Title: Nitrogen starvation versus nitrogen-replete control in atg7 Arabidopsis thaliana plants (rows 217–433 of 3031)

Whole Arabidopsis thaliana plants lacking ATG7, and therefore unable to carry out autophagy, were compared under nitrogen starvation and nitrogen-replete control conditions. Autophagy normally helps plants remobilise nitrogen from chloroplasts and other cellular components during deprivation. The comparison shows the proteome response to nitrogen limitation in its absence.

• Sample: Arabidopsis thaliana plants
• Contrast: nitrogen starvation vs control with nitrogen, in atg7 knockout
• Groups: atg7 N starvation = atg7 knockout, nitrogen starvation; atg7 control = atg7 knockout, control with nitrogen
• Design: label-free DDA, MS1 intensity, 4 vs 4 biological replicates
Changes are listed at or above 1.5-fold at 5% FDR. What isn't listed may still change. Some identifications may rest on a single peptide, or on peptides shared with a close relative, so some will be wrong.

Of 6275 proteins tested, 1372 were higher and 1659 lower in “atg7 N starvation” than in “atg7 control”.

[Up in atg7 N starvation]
Vacuolar protein sorting-associated protein 20 homolog 1 (VPS20.1): 13x, 4/4 agree; Putative methylesterase 15, chloroplastic (MES15): 13x, 4/4 agree; TOM1-like protein 9 (TOL9): 13x, 4/4 agree; ABC transporter B family member 4 (ABCB4): 12x, 4/4 agree; Glutamine synthetase cytosolic isozyme 1-1 (GLN1-1): 12x, 4/4 agree; Glutathione S-transferase U10 (GSTU10): 12x, 4/4 agree; Protein SAR DEFICIENT 4 (SARD4): 12x, 4/4 agree; 4-substituted benzoates-glutamate ligase GH3.12 (GH3.12): 11x, 4/4 agree; 1-aminocyclopropane-1-carboxylate oxidase homolog 12 (At5g59540): 11x, 4/4 agree; Omega-hydroxypalmitate O-feruloyl transferase (HHT1): 11x, 4/4 agree; 1-aminocyclopropane-1-carboxylate oxidase homolog 11 (At5g59530): 11x, 4/4 agree.
Germin-like protein subfamily 1 member 15 (At5g39120): 11x, 4/4 agree; Plant basic secretory protein (BSP) family protein (At2g15220): 10x, 4/4 agree; Nitrilase 2 (NIT2): 10x, 4/4 agree; Alpha-galactosidase 3 (AGAL3): 9.9x, 4/4 agree; D-3-phosphoglycerate dehydrogenase 2, chloroplastic (PGDH2): 9.9x, 4/4 agree; Fasciclin-like arabinogalactan protein 11 (FLA11): 9.9x, 4/4 agree; UDP-glucose 4-epimerase 5 (UGE5): 9.7x, 4/4 agree; Outer envelope protein 61 (OEP61): 9.6x, 4/4 agree; Glutathione S-transferase U22 (GSTU22): 9.4x, 4/4 agree; UDP-glycosyltransferase 72E2 (UGT72E2): 9.2x, 4/4 agree; O-methyltransferase family protein (At1g77530): 9.2x, 4/4 agree.
Glutamine synthetase cytosolic isozyme 1-5 (GLN1-5): 9.1x, 4/4 agree; Aspartyl protease family protein At5g10770 (At5g10770): 9.1x, 4/4 agree; KDEL-tailed cysteine endopeptidase CEP2 (CEP2): 8.8x, 4/4 agree; UDP-glycosyltransferase 74E2 (UGT74E2): 8.8x, 4/4 agree; Pectin lyase-like superfamily protein (At1g65570): 8.7x, 4/4 agree; Cysteine proteinase RD21A (RD21A): 8.7x, 4/4 agree; Flavonol 3-O-glucosyltransferase UGT71C1 (UGT71C1): 8.6x, 4/4 agree; Soluble inorganic pyrophosphatase 5 (PPA5): 8.5x, 4/4 agree; PX domain-containing protein EREL1 (EREL1): 8.5x, 4/4 agree; Expressed protein (At2g14835): 8.5x, 4/4 agree; Phenylalanine ammonia-lyase 1 (PAL1): 8.4x, 4/4 agree.
Anthocyanidin 3-O-glucoside 2'''-O-xylosyltransferase (A3G2XYLT): 8.3x, 4/4 agree; Ricin B-like lectin EULS3 (EULS3): 8.2x, 4/4 agree; Pathogenesis-related protein 1 (At4g33720): 8x, 4/4 agree; Chalcone synthase (CHS): 8x, 4/4 agree; Putative zinc finger protein (At4g04730): 7.9x, 4/4 agree; Beta-fructofuranosidase, insoluble isoenzyme CWINV6 (CWINV6): 7.9x, 4/4 agree; Inorganic pyrophosphatase TTM1 (TTM1): 7.8x, 4/4 agree; Glucan endo-1,3-beta-glucosidase 7 (At4g34480): 7.8x, 4/4 agree; Uncharacterized protein At1g15410 (At1g15410): 7.6x, 4/4 agree; Katanin p60 ATPase-containing subunit A1 (AAA1): 7.5x, 4/4 agree; Fatty alcohol:caffeoyl-CoA acyltransferase (FACT): 7.4x, 4/4 agree.
Pectate lyase (At3g55140): 7.4x, 4/4 agree; Glucose-1-phosphate adenylyltransferase large subunit 3, chloroplastic (APL3): 7.3x, 4/4 agree; Allantoate deiminase (AAH): 7.3x, 4/4 agree; (thale cress) hypothetical protein (At1g17285): 7.2x, 4/4 agree; E3 ubiquitin-protein ligase UPL4 (UPL4): 7.2x, 4/4 agree; WEB family protein At5g55860 (At5g55860): 7.2x, 4/4 agree; KDEL-tailed cysteine endopeptidase CEP1 (CEP1): 7.1x, 4/4 agree; Diphosphomevalonate decarboxylase MVD2, peroxisomal (MVD2): 7.1x, 4/4 agree; Subtilisin-like protease SBT3.5 (SBT3.5): 7x, 4/4 agree; At4g08940 (At4g08940): 7x, 4/4 agree; glucan endo-1,3-beta-D-glucosidase (At3g04010): 7x, 4/4 agree.
UDP-glycosyltransferase 90A1 (UGT90A1): 6.8x, 4/4 agree.

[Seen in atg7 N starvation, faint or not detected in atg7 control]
stress induced factor 3 (AT1G51805.1): 4/4 replicates; Ras-related protein RABC2a (RABC2A): 4/4 replicates; Nudix hydrolase 2 (NUDT2): 4/4 replicates; LanC-like protein GCL1 (GCL1): 4/4 replicates; Probable phospholipid-transporting ATPase 11 (ALA11): 4/4 replicates; Arogenate dehydratase/prephenate dehydratase 6, chloroplastic (ADT6): 4/4 replicates; Equilibrative nucleotide transporter 5 (ENT5): 4/4 replicates; Protein kinase domain-containing protein (At4g24100): 4/4 replicates; ALA-interacting subunit 1 (ALIS1): 4/4 replicates; tRNA methyltransferase 8b (At5g17660): 4/4 replicates; F-box/kelch-repeat protein At1g15670 (At1g15670): 4/4 replicates; E3 ubiquitin-protein ligase AIP2 (AIP2): 4/4 replicates; Multiprotein-bridging factor 1c (MBF1C): 4/4 replicates; 3',5'-bisphosphate nucleotidase AHL (AHL): 4/4 replicates; Galactinol synthase 7 (GOLS7): 4/4 replicates; Protein BRANCHLESS TRICHOME (BLT): 4/4 replicates; Phosphatidylinositol 3-kinase VPS34 (VPS34): 4/4 replicates; Polyol transporter 5 (PLT5): 4/4 replicates; strictosidine synthase (At1g74010): 4/4 replicates; Uncharacterized protein (At5g09480): 4/4 replicates.
Probable cyclic nucleotide-gated ion channel 10 (CNGC10): 4/4 replicates; At2g03505 (At2g03505): 4/4 replicates; Probable fructokinase-3 (At1g06020): 4/4 replicates; Beta-1,3-glucanase-like protein (At5g42720): 4/4 replicates; Chitin elicitor receptor kinase 1 (CERK1): 4/4 replicates; Autophagy protein 5 (ATG5): 4/4 replicates; AAA-ATPase At3g28580 (At3g28580): 4/4 replicates; 3-hydroxy-3-methylglutaryl-coenzyme A reductase 1 (HMG1): 4/4 replicates; Ubiquitin fusion degradation UFD1 family protein (At4g15420): 4/4 replicates; CASP-like protein 1B1 (At5g44550): 4/4 replicates; 3',5'-bisphosphate nucleotidase 2 (SAL2): 4/4 replicates; Probable polyamine oxidase 4 (PAO4): 4/4 replicates; Cytochrome b561 and DOMON domain-containing protein At4g17280 (At4g17280): 4/4 replicates; Probable WRKY transcription factor 4 (WRKY4): 4/4 replicates; Galactinol synthase 1 (GOLS1): 4/4 replicates; Probable S-adenosylmethionine-dependent methyltransferase At5g37990 (At5g37990): 4/4 replicates; Non-specific phospholipase C4 (NPC4): 4/4 replicates; 3-oxoacyl-[acyl-carrier-protein] reductase (At5g10050): 4/4 replicates; Kinesin-like protein KIN-7N (KIN7N): 4/4 replicates; Calcium-binding EF-hand family protein (At1g29020): 4/4 replicates.
CASP-like protein 4D1 (At2g39530): 4/4 replicates; Carbon catabolite repressor protein 4 homolog 2 (CCR4-2): 4/4 replicates; SKP1-like protein 18 (ASK18): 4/4 replicates; Uncharacterized protein At2g19710 (At2g19710): 4/4 replicates; Zinc finger AN1 and C2H2 domain-containing stress-associated protein 11 (SAP11): 4/4 replicates; Phosphate transporter PHO1 homolog 3 (PHO1;H3): 4/4 replicates; Oligopeptide transporter 5 (OPT5): 4/4 replicates; ARM repeat superfamily protein (At5g11550): 4/4 replicates.

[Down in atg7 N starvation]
Non-classical arabinogalactan protein 30 (AGP30): 19x, 3/3 agree; GTPase ERA-like, chloroplastic (At5g66470): 19x, 4/4 agree; Pathogenesis related 9 (AT1G05240.1): 18x, 4/4 agree; Protein BIIDXI (BDX): 18x, 4/4 agree; AT1G60000 protein (At1g60000): 18x, 4/4 agree; Pentatricopeptide repeat-containing protein At1g74850, chloroplastic (PTAC2): 18x, 4/4 agree; Thioredoxin-like protein CITRX, chloroplastic (CITRX): 18x, 4/4 agree; Peptide chain release factor APG3, chloroplastic (APG3): 18x, 4/4 agree; Peptidyl-prolyl cis-trans isomerase FKBP16-1, chloroplastic (FKBP16-1): 17x, 4/4 agree; EP1-like glycoprotein 1 (At1g78820): 17x, 2/2 agree; embryo defective 1865 (At3g18390): 17x, 4/4 agree; Ribulose bisphosphate carboxylase small subunit 1A, chloroplastic (RBCS-1A): 17x, 4/4 agree; FACT complex subunit SPT16 (SPT16): 17x, 4/4 agree; Uncharacterized protein At2g37160 (At2g37160): 16x, 2/2 agree; Magnesium-chelatase subunit ChlI-2, chloroplastic (CHLI2): 16x, 4/4 agree; Protein HHL1, chloroplastic (HHL1): 16x, 4/4 agree; Rubisco methyltransferase family protein (At3g07670): 16x, 3/3 agree; Ribulose bisphosphate carboxylase large chain (rbcL): 16x, 4/4 agree; Magnesium-protoporphyrin IX monomethyl ester [oxidative] cyclase, chloroplastic (CRD1): 16x, 4/4 agree; Translation factor GUF1 homolog, chloroplastic (At5g08650): 15x, 4/4 agree; Aspartokinase 2, chloroplastic (AK2): 15x, 4/4 agree; ATP synthase E chain (At5g15320): 15x, 4/4 agree; DEAD-box ATP-dependent RNA helicase 26 (RH26): 15x, 4/4 agree; Peroxidase 21 (PER21): 15x, 4/4 agree; Protein LUTEIN DEFICIENT 5, chloroplastic (CYP97A3): 15x, 4/4 agree; DNA-directed RNA polymerase I subunit 2 (NRPA2): 15x, 3/3 agree; Prolycopene isomerase, chloroplastic (CRTISO): 15x, 2/2 agree.
Probable receptor-like protein kinase At4g39110 (At4g39110): 14x, 4/4 agree; plastid transcriptionally active 18 (AT2G32180.1): 14x, 2/2 agree; Uncharacterized protein (At4g22495): 14x, 2/2 agree; Outer envelope membrane protein 7 (At2g34585): 14x, 4/4 agree; Midasin (MDN1): 14x, 3/3 agree; Uncharacterized protein AT4g09040 (At4g09040): 14x, 4/4 agree; Pentatricopeptide repeat-containing protein At4g16390, chloroplastic (P67): 14x, 4/4 agree; secreted aspartic protease 1 (AT1G03230.1): 13x, 4/4 agree; Fe-S cluster assembly factor HCF101, chloroplastic (HCF101): 13x, 4/4 agree; Protein PEP-RELATED DEVELOPMENT ARRESTED 1, chloroplastic (PRDA1): 13x, 3/3 agree; Ribulose bisphosphate carboxylase/oxygenase activase, chloroplastic (At1g73110): 13x, 2/2 agree; Translocase of chloroplast 33, chloroplastic (TOC33): 13x, 4/4 agree; PLASTID TRANSCRIPTIONALLY ACTIVE protein 6, chloroplastic (PTAC6): 13x, 4/4 agree; Protein STRICTOSIDINE SYNTHASE-LIKE 10 (SSL10): 13x, 4/4 agree; Thioredoxin-like protein CDSP32, chloroplastic (CDSP32): 13x, 4/4 agree; ATP-dependent DNA helicase homolog RECG1, chloroplastic/mitochondrial (RECG1): 13x, 4/4 agree; Putative elongation factor TypA-like SVR3, chloroplastic (SVR3): 13x, 4/4 agree; Uncharacterized protein At2g03420 (At2g03420): 13x, 4/4 agree; CDGSH iron-sulfur domain-containing protein NEET (NEET): 13x, 4/4 agree; Mannosyl-oligosaccharide glucosidase GCS1 (GCS1): 13x, 4/4 agree; Leucine-rich repeat (LRR) family protein (At1g33600): 13x, 4/4 agree; Ribose-phosphate pyrophosphokinase 3, chloroplastic (PRS3): 13x, 4/4 agree; Peptide methionine sulfoxide reductase B7 (MSRB7): 13x, 4/4 agree; Ribosome production factor 2 homolog (At3g23620): 13x, 4/4 agree; Transcription factor VOZ2 (VOZ2): 12x, 3/3 agree; Protein RER1B (RER1B): 12x, 4/4 agree; Probable nucleolar protein 5-1 (NOP5-1): 12x, 4/4 agree.
Pentatricopeptide repeat-containing protein At1g02150 (At1g02150): 12x, 4/4 agree; DNA-directed RNA polymerase subunit beta' (rpoC1): 12x, 4/4 agree.

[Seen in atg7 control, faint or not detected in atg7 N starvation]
3-oxo-5-alpha-steroid 4-dehydrogenase family protein (At5g16010): 4/4 replicates; DEAD-box ATP-dependent RNA helicase 28 (RH28): 4/4 replicates; (thale cress) hypothetical protein (At4g34290): 4/4 replicates; Uncharacterized protein At1g30240 (At1g30240): 4/4 replicates; Amine oxidase [copper-containing] gamma 2 (CuAOgamma2): 4/4 replicates; Ribosome biogenesis regulatory protein homolog (At2g37990): 4/4 replicates; TrmE-type G domain-containing protein (At1g78010): 4/4 replicates; PLASTICITY OF ROSETTE TO NITROGEN 1 (At1g19880): 4/4 replicates; Peptidase A1 domain-containing protein (At1g66180): 4/4 replicates; Late embryogenesis abundant protein M17 (M17): 4/4 replicates; Transcription factor PIF1 (PIF1): 4/4 replicates; ABC transporter C family member 1 (ABCC1): 4/4 replicates.
tRNA methyltransferase 4e (AT3G13180.1): 4/4 replicates; Chaperonin 60 subunit beta 4, chloroplastic (CPN60B4): 4/4 replicates; At2g21860/F7D8.18 (At2g21860): 4/4 replicates; Protein NUCLEOLAR COMPLEX ASSOCIATED 4 (NOC4): 4/4 replicates; Protein CTR9 homolog (VIP6): 4/4 replicates; Pentatricopeptide repeat-containing protein At5g42310, chloroplastic (CRP1): 4/4 replicates; At3g13230 (At3g13230): 4/4 replicates; Pre-mRNA-processing protein 40A (PRP40A): 4/4 replicates; Ribonuclease E/G-like protein, chloroplastic (RNE): 4/4 replicates; Translation initiation factor IF3-4, chloroplastic (IF3-4): 4/4 replicates; tRNA pseudouridine(55) synthase (At5g14460): 4/4 replicates; Boundary of ROP domain4 (AT3G19540.1): 4/4 replicates.
Protein SPIRAL1-like 3 (SP1L3): 4/4 replicates; Vacuolar protein sorting-associated protein 28 homolog 2 (VPS28-2): 4/4 replicates; 26S rRNA (cytosine-C(5))-methyltransferase NOP2B (NOP2B): 4/4 replicates; UPF0496 protein At3g49070 (At3g49070): 4/4 replicates; DEAD-box ATP-dependent RNA helicase 21 (RH21): 4/4 replicates; At1g29320 (At1g29320): 4/4 replicates; Large ribosomal RNA subunit accumulation protein YCED homolog 1, chloroplastic (At3g19810): 4/4 replicates; (thale cress) hypothetical protein (At5g55670): 4/4 replicates; Protein LOW PHOTOSYNTHETIC EFFICIENCY 1, chloroplastic (LPE1): 4/4 replicates; Beta-galactosidase 5 (BGAL5): 4/4 replicates; Subtilisin-like protease SBT1.2 (SBT1.2): 4/4 replicates; Pentatricopeptide repeat-containing protein At2g18940, chloroplastic (At2g18940): 4/4 replicates.
Polygalacturonase Clade F 9 (At3g61490): 4/4 replicates; Pentatricopeptide repeat (PPR) superfamily protein (At5g24060): 4/4 replicates; Probable transcriptional regulator SLK1 (SLK1): 4/4 replicates; (thale cress) hypothetical protein (At3g20680): 4/4 replicates; Pectinesterase inhibitor domain-containing protein (At3g62820): 4/4 replicates; Protein IQ-DOMAIN 29 (IQD29): 4/4 replicates; Glycine-rich protein 3 short isoform (GRP3S): 4/4 replicates; DEAD-box ATP-dependent RNA helicase 32 (RH32): 4/4 replicates; SNF1-related protein kinase regulatory subunit beta-1 (KINB1): 4/4 replicates; Pathogenesis-related thaumatin superfamily protein (At1g73620): 4/4 replicates; Plant invertase/pectin methylesterase inhibitor superfamily protein (At1g14890): 4/4 replicates; Glutamyl-tRNA reductase 1, chloroplastic (HEMA1): 4/4 replicates.
Probable pectate lyase 18 (At4g24780): 4/4 replicates; Beta-galactosidase 2 (BGAL2): 4/4 replicates; ATP-dependent DNA helicase At3g02060, chloroplastic (At3g02060): 4/4 replicates; Expansin-A8 (EXPA8): 4/4 replicates; Glutathione S-transferase T2 (GSTT2): 4/4 replicates; Transcription termination factor MTERF8, chloroplastic (MTERF8): 4/4 replicates; Tetratricopeptide repeat domain-containing protein PYG7, chloroplastic (PYG7): 4/4 replicates; Expansin-A13 (EXPA13): 4/4 replicates; sn-2 acyl-lipid omega-3 desaturase (ferredoxin), chloroplastic (FAD7): 4/4 replicates.